**DMAP1 (DNA methyltransferase 1 associated protein 1) in Chlorocebus sabaeus**

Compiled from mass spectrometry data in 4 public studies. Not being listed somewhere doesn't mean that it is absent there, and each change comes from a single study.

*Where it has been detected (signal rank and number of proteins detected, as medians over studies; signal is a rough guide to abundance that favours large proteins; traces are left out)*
• COS-7 cells [rank 2200 of 7900 (1 study)]
• Vero E6 cells (Chlorocebus sabaeus with Severe acute respiratory syndrome coronavirus 2) [rank 2800 of 5300 (2 studies, 2500 to 3000)]
• Vero E6 cells [rank 2900 of 5100 (2 studies, 2700 to 3100)]